Egg lipids of honey bee (Apis mellifera) queens from a second British Columbia apiary, mid-June versus mid-May

Eggs were collected from queens in field colonies of a second British Columbia beekeeper in mid-May and again in mid-June. Ten freshly laid eggs were pooled per sample, and the lipid phase of a methanol/MTBE extraction was analysed by reversed-phase LC-MS in positive mode. The comparison tracks how egg provisioning shifts as the season and available pollen change.

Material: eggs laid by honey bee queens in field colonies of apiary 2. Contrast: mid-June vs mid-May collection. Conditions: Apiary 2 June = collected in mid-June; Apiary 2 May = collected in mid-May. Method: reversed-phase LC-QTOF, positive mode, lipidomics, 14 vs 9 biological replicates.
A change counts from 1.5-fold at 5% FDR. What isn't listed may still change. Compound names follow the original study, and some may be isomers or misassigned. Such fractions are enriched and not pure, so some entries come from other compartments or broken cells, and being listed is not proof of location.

Of 56 compounds compared, 3 were higher and 6 lower in “Apiary 2 June” than in “Apiary 2 May”.

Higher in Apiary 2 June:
Behenic acid — 2.4×, 14/14 agree
Arachidic acid — 2×, 14/14 agree
PE 16:0/20:1 — 1.7×, 14/14 agree

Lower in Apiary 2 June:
Palmitic acid — 8.1×, 14/14 agree
Eicosanedioic acid — 7.8×, 14/14 agree
CAR 24:1 — 3×, 14/14 agree
DG 18:0_18:0 — 1.9×, 14/14 agree
DG 16:0_18:0 — 1.9×, 14/14 agree
TG 16:0_14:0_18:1 — 1.5×, 13/14 agree

Behenic and arachidic acid rise in June eggs, while palmitic acid, eicosanedioic acid, a long-chain acylcarnitine and the saturated diacylglycerols DG 16:0_18:0 and DG 18:0_18:0 fall. The very similar behaviour of palmitic and eicosanedioic acid suggests they may share a source or annotation, and the field design cannot separate season from other changes in colony conditions.